**5579456 (AMP deaminase) in Aedes aegypti [A0A6I8TVF4]**

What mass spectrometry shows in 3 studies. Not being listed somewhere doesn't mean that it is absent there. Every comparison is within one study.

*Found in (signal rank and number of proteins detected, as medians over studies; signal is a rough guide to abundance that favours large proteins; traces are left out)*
- testis (Aedes aegypti with Wolbachia pipientis) | #470 of 2400 (1 study)
- Aag-2 cells | #610 of 1400 (1 study)
- Aag-2 cells (Aedes aegypti with Chikungunya virus) | #590 of 1300 (1 study)

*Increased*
- 10 mM hemin for 24 h vs untreated [whole fourth-instar larvae of Aedes aegypti Rockefeller strain]: quantified only in Larvae hemin (n=3)

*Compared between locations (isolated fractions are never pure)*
- early embryo vs testis [Aedes aegypti]: quantified only in testis (n=3)